## Transposon Ty1-H Gag-Pol polyprotein (TY1B-H) in Saccharomyces cerevisiae [O13535]

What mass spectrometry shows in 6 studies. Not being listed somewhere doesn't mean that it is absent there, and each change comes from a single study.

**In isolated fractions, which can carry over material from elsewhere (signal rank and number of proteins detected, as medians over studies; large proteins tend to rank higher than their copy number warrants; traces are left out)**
cultured cells, chromatin [no. 660 of 4000 (1 study)]

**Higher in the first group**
wild-type Saccharomyces cerevisiae cells grown in SCD medium; rpn4 deletion vs wild type, both untreated: 2.4× (n=4)
exponentially growing Saccharomyces cerevisiae W303 cells in YEPD medium at 25 °C; ubc4 deletion vs wild type: 1.8× (n=3)

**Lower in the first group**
wild-type Saccharomyces cerevisiae cells grown in SCD medium; tunicamycin (4 h) vs untreated: quantified only in WT untreated (n=4)
wild-type Saccharomyces cerevisiae cells grown in SCD medium; tunicamycin (4 h) vs untreated, in rpn4 deletion cells: quantified only in rpn4 untreated (n=4)
chromatin fraction of alpha-factor G1-arrested Saccharomyces cerevisiae cells; Zeocin vs untreated, in wild-type cells: 1.3× (n=3)
clarified lysate of Saccharomyces cerevisiae BY4742 cells from log-phase culture; desiccated and rehydrated soluble fraction vs total lysate: 2.6× (n=3)

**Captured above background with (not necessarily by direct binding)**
anti-GFP pull-downs from phosphate-starved Saccharomyces cerevisiae cells; GFP-Atg11 pull-down vs GFP alone: quantified only in Atg11 with Pho81 (n=4)

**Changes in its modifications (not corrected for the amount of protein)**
T1044 phosphorylation (O13535): Saccharomyces cerevisiae cells grown in SD medium; 8 days of starvation vs exponential growth, both untreated: 5.8× lower (n=3)